C14orf166 RNA transcription, translation and transport factor protein in Homo sapiens

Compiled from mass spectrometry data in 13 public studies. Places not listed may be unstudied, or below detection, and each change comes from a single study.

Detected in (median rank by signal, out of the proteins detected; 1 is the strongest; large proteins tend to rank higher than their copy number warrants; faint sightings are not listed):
  T2 cells [rank 380 of 4700 (1 study)]
  LM2 cells [rank 630 of 7400 (1 study)]
  coronary artery smooth muscle cells [rank 630 of 3600 (2 studies, 540 to 720)]
  ReN-derived astrocytes [rank 580 of 2300 (1 study)]
  brain microvascular endothelial cells [rank 860 of 4400 (2 studies, 770 to 940)]
  iris [rank 680 of 2800 (1 study)]
  craniopharyngioma [rank 1100 of 5300 (1 study)]
  gingiva [rank 760 of 1400 (1 study)]
  hTERT-BJ-5ta fibroblasts [rank 970 of 2300 (1 study)]

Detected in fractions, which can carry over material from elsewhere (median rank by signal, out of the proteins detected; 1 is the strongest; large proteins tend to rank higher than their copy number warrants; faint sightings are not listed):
  HCT116 cells, membranes [rank 640 of 2400 (1 study)]
  brain microvascular endothelial cells, extracellular vesicles [rank 810 of 2900 (1 study)]

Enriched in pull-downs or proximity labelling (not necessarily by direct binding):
  anti-FLAG (FLAG-TCF7L1) pull-down vs IgG control, in chromatin immunoprecipitates from doxycycline-induced human H9-TCF7L1 embryonic stem cells: 13× (n=3)